Os12g0552500 protein (Os12g0552500), Oryza sativa

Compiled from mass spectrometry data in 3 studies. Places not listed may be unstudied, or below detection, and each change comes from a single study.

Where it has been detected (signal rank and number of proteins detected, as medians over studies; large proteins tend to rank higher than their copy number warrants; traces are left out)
• leaf — #1400 of 7700 (2 studies, 310 to 2400)
• seedling — #1200 of 4200 (1 study)
• seed — #3400 of 6000 (1 study)

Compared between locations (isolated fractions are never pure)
• Oryza sativa | seed vs leaf | 1.8x lower (n=3)